# pfn2 Profilin, Danio rerio

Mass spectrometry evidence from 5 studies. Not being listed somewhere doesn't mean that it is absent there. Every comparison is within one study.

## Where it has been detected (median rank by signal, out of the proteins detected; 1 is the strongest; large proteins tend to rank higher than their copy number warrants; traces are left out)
• embryo; no. 390 of 7700 (1 study)
• larva; no. 480 of 6000 (1 study)
• eye; no. 360 of 2700 (1 study)
• atrium; no. 960 of 5300 (1 study)
• larval trunk; no. 1000 of 5700 (1 study)
• ventricle; no. 1100 of 5000 (1 study)